Mus musculus Syp Synaptophysin

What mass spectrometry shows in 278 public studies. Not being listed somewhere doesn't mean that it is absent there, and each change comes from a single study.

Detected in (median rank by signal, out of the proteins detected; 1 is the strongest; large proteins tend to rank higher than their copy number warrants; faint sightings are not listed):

midbrain; #36 of 5100 (1 study)
brainstem; #82 of 5000 (2 studies, 76 to 89)
cultured hippocampal neurons; #96 of 4400 (1 study)
prefrontal cortex; #140 of 5600 (4 studies, 58 to 240)
cerebral cortex; #130 of 4800 (14 studies, middle half 120 to 300)
medial prefrontal cortex; #110 of 2400 (1 study)
corpus callosum; #160 of 5100 (2 studies, 150 to 160)
cone photoreceptors; #76 of 1100 (1 study)
rod photoreceptors; #76 of 1100 (1 study)
hippocampus; #150 of 4100 (49 studies, middle half 100 to 280)
hippocampal neurons; #200 of 7300 (2 studies, 98 to 310)
primary neurons; #170 of 5000 (2 studies, 76 to 270)
striatum; #170 of 4700 (11 studies, middle half 66 to 240)
cerebellum; #150 of 3500 (12 studies, middle half 66 to 200)
brain; #180 of 4400 (46 studies, middle half 130 to 330)
hippocampal CA pyramidal cell layer; #210 of 3800 (1 study)
frontal cortex; #220 of 4200 (3 studies, 26 to 350)
circle of Willis; #230 of 4000 (1 study)
hypothalamus; #220 of 3900 (9 studies, middle half 140 to 340)
spinal cord; #200 of 3300 (5 studies, 90 to 410)
thalamus; #260 of 5200 (2 studies, 150 to 360)
neural retina; #290 of 6200 (2 studies, 220 to 360)
retina; #200 of 3000 (16 studies, middle half 85 to 690)
caudate putamen; #140 of 1500 (1 study)
nucleus accumbens; #150 of 1700 (4 studies, 110 to 220)
medial forebrain bundle; #150 of 1500 (1 study)
MIN6 cells; #290 of 5600 (2 studies, 170 to 420)
ventral tegmental area; #230 of 3200 (1 study)
mixed forebrain culture; #260 of 3300 (1 study)
pancreatic islets; #340 of 5700 (6 studies, 150 to 1300)
dentate gyrus granule cell layer; #300 of 3700 (1 study)
ventral mesencephalon; #190 of 1500 (1 study)
dentate gyrus; #310 of 3800 (2 studies, 130 to 490)
forebrain excitatory neurons; #360 of 4700 (1 study)
hippocampal graft (Homo sapiens with Mus musculus); #490 of 7600 (1 study)
astrocytes; #560 of 6200 (1 study)
cortical neurons; #490 of 4700 (7 studies, 91 to 1500)
cortex; #390 of 2500 (5 studies, 120 to 500)
cortico-hippocampal neurons; #550 of 3800 (1 study)
motor cortex; #480 of 2100 (1 study)
olfactory bulb; #640 of 3600 (3 studies, 23 to 870)
suprachiasmatic nucleus; #520 of 1500 (1 study)
subcutaneous adipose tissue; #1300 of 8700 (1 study)
dorsal root ganglion; #1300 of 7900 (3 studies, 1300 to 1700)
hippocampal slice culture; #660 of 1800 (1 study)
visceral adipose tissue; #1700 of 8700 (1 study)
brain endothelial cells; #1400 of 5500 (3 studies, 1300 to 1700)
forebrain; #1400 of 4700 (2 studies, 410 to 2400)
Neuro-2a cells; #1900 of 7200 (2 studies, 1700 to 2100)
cortical cultures (Mus musculus with Human alphaherpesvirus 1); #1500 of 4100 (1 study)
microglia; #1900 of 6300 (7 studies, 1100 to 3200)
sciatic nerve; #1900 of 6700 (4 studies, 1400 to 2000)
cortical cultures; #1600 of 4200 (1 study)
Purkinje cells; #1400 of 2600 (1 study)
kidney glomerulus; #2600 of 8800 (1 study)
neuroblastoma tumor; #2700 of 8200 (2 studies, 2500 to 2900)
gonadal white adipocytes; #2600 of 7600 (1 study)
stomach; #2700 of 7400 (2 studies, 2500 to 2900)
embryonic cerebral cortex; #2500 of 6200 (2 studies, 2400 to 2500)
gastric epithelial cells; #2600 of 4400 (1 study)
intestine; #3500 of 8000 (1 study)
large intestine; #3400 of 7300 (1 study)
brown adipose tissue; #3100 of 6100 (3 studies, 2600 to 3700)
spinal cord macrophages; #3800 of 8400 (1 study)
NSC-34 cells; #3300 of 6300 (1 study)
glomeruli; #4200 of 9700 (1 study)
right ventricle; #3100 of 4900 (1 study)
glomerular endothelial cells; #2800 of 4000 (1 study)
heart left ventricle; #3100 of 5000 (1 study)
adipose tissue; #3600 of 6500 (1 study)
peritoneal macrophages; #3800 of 6800 (1 study)
embryo head; #4200 of 7400 (1 study)
colon; #4400 of 8200 (2 studies, 4100 to 4800)
subcutaneous white adipose tissue; #4200 of 7100 (2 studies, 3100 to 5200)
kidney; #4500 of 6600 (1 study)
small intestine; #4800 of 6900 (1 study)
lung; #5500 of 8800 (2 studies, 5100 to 5900)
thoracic aorta; #5300 of 7900 (1 study)

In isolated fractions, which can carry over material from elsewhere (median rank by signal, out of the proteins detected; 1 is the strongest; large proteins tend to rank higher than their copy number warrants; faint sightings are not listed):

brain, extracellular vesicles; #4 of 1700 (4 studies, 2 to 14)
hippocampus, cytosol; #48 of 7800 (1 study)
cerebral cortex, cytosol; #52 of 8200 (1 study)
hippocampus, synaptosomes; #40 of 3900 (6 studies, 14 to 480)
striatum synaptosomes, synaptosomes; #43 of 2500 (1 study)
cortical neuron neurites, neurites; #79 of 4500 (1 study)
retina, membranes; #63 of 2600 (2 studies, 48 to 78)
hippocampus, P2 membrane fraction; #74 of 2900 (1 study)
striatum, extracellular vesicles; #39 of 790 (1 study)
cortical neuron soma, soma; #120 of 5800 (1 study)
cerebellar neurons, axons; #54 of 1100 (1 study)
striatum, synaptosomes; #110 of 4300 (2 studies, 60 to 170)
cerebral cortex, synaptosomes; #140 of 6400 (2 studies, 32 to 250)
brain, synaptosomes; #76 of 1800 (1 study)
hippocampus, plaque penumbra 1; #52 of 360 (1 study)
hippocampus, plaque penumbra 2; #60 of 440 (1 study)
hippocampus, soluble fraction; #110 of 1500 (1 study)
hippocampus, senile plaques; #47 of 250 (1 study)
striatum, synaptic mitochondria; #100 of 1000 (1 study)
brain, synaptic vesicles; #180 of 3100 (1 study)
cerebral cortex, synaptic membranes; #120 of 1100 (1 study)
hippocampus, autophagic vesicles; #160 of 1800 (1 study)
brain, mitochondria; #180 of 2400 (3 studies, 140 to 380)
inferior colliculus, synaptosome-enriched P2 fraction; #270 of 4700 (1 study)
synaptosomes; #200 of 2300 (2 studies, 140 to 260)
brain microvessels, microvascular fragments; #450 of 9100 (1 study)
cortical neurons, membranes; #240 of 1900 (1 study)
brain, RNA-bound proteins (XRNAX); #150 of 670 (1 study)
cortical neurons, axons; #200 of 1100 (1 study)
cerebral cortex, synaptoneurosomes; #480 of 5500 (2 studies, 160 to 810)
frontal cortex, synaptosomes; #380 of 3100 (1 study)
brain, synaptoneurosomes; #450 of 4300 (1 study)
forebrain, integral membranes; #310 of 1900 (1 study)
hippocampus, FACS-sorted mossy fiber synaptosomes; #360 of 2400 (1 study)
striatum, crude synaptosomes; #210 of 830 (1 study)
brain, myelin; #330 of 1600 (1 study)
brain and spinal cord, myelin; #560 of 4400 (1 study)
retina outer nuclear layer, outer nuclear layer; #490 of 3200 (1 study)
striatum, synaptic membranes; #480 of 2700 (2 studies, 92 to 860)

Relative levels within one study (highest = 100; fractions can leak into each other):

telencephalon 100, cerebellum 76, skeletal muscle 44, heart 41, down to spleen 24
brain 100, kidney 4, liver 4
microglia 100
brain 100, kidney 5, liver 5
brain 100, stomach 2, subcutaneous white adipose tissue 1, large intestine 1, down to gonadal adipose tissue 1
dorsal spinal cord 100, dorsal root ganglion 7, sciatic nerve 4, paw skin 1

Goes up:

4 weeks vs 1 week of age [brain of C57BL/6J mice]: 4.4× (n=9)
IgE and IL-4 vs untreated [cultured primary mouse mast cells]: 1.6× (n=4)
APP NL-G-F knock-in vs wild type, 12 months old [CD11b-positive microglia isolated from cerebrum of mice]: 2× (n=3)
Cln3Δex7/8 homozygous vs control, at 12 months of age [acutely isolated (CD11b MACS) microglia from mice]: 2× (n=4)
spared nerve injury vs sham surgery, 7 days after [sciatic nerve of 12-week-old female mice]: 1.8× (n=6)
spared nerve injury vs sham surgery, 7 days after [sciatic nerve of 4-week-old female mice]: 1.6× (n=6)
spared nerve injury vs sham surgery, 7 days after [sciatic nerve of 12-week-old male mice]: 2× (n=6)
spared nerve injury vs sham surgery, 7 days after [sciatic nerve of 4-week-old male mice]: 1.8× (n=6)

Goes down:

medium from Atg7 knockout adipocytes vs medium from wild type adipocytes, both on high-fat diet [medium conditioned for 24 h by gonadal white adipose tissue adipocytes from high-fat-diet-fed mice]: 6.2× (n=4)
liver-specific Uox knockout vs control [kidney of mice with hepatocyte-specific Uox deletion and control mice]: 2× (n=6)
high-fat diet, L-NAME and chronic hypoxia vs standard chow diet [right ventricle of adult mice]: 1.8× (n=4)

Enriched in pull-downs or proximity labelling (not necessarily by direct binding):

UV cross-linked vs non-cross-linked, wild type [RNA-bound peptides from brain cells of 12-week-old wild-type and R6/2 Huntington's disease model mice]: 3.8× (n=5)
APEX2 labeling vs APEX2-negative control [streptavidin pull-downs from medial forebrain bundle of adult mice with APEX2 expressed in dopaminergic neurons]: 14× (n=4)
Advillin-Cre TurboID vs Cre-negative control, both given biotin water [streptavidin pull-downs from plantar paw skin of adult mice fed biotin water]: quantified only in TurboID peripheral terminals (n=9)
APEX2 labeling vs APEX2-negative control [streptavidin pull-downs from striatum of adult mice with APEX2 expressed in dopaminergic neurons]: 120× (n=4)
APEX2 labeling vs APEX2-negative control [streptavidin pull-downs from ventral midbrain of adult mice with APEX2 expressed in dopaminergic neurons]: 7.3× (n=4)

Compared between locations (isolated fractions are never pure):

pericentric heterochromatin vs whole nuclei, brain [Mus musculus brain]: quantified only in brain nuclei (n=3)
brain capillary fraction vs whole brain lysate [Mus musculus]: 9.6× lower (n=4)
isolated brain endothelial cells vs full brain tissue [Mus musculus]: 16× lower (n=4)
dorsal spinal cord vs dorsal root ganglia [Mus musculus]: 15× higher (n=6)
kidney vs brain [Mus musculus]: 23× lower (n=2)
kidney vs brain [Mus musculus]: 20× lower (n=2)
liver vs brain [Mus musculus]: 26× lower (n=2)
liver vs brain [Mus musculus]: 22× lower (n=2)
outer nuclear layer vs photoreceptor segments, in control mice [Mus musculus]: 2.7× higher (n=6)

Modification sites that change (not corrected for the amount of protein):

T187 phosphorylation (Q62277): pilocarpine-induced status epilepticus vs mock treatment, both 4 h after, diazepam given to both [hippocampus of adult male C57BL/6N mice]: 1.3× lower (n=4)